## Sacm1l, Phosphatidylinositol-3-phosphatase SAC1, Mesocricetus auratus [A0A1U7QZ92]

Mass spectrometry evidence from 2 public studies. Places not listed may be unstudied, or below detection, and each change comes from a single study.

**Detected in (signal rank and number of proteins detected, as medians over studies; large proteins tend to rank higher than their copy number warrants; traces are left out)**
* BHK-21 cells — #700 of 7000 (1 study)
* inferior colliculus — #890 of 5000 (1 study)

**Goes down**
* 4 °C cold exposure vs 37 °C [hamster BHK-21 fibroblast cells]: 1.3x (n=4)